**Daphnia magna Pyruvate kinase (APZ42_030946)**

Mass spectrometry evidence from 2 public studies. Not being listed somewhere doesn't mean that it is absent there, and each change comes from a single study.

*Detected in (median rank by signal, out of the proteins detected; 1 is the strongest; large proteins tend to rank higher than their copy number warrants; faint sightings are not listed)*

  whole organism  #86 of 2300 (1 study)
  whole body  #190 of 4400 (1 study)
  gut  #350 of 5000 (1 study)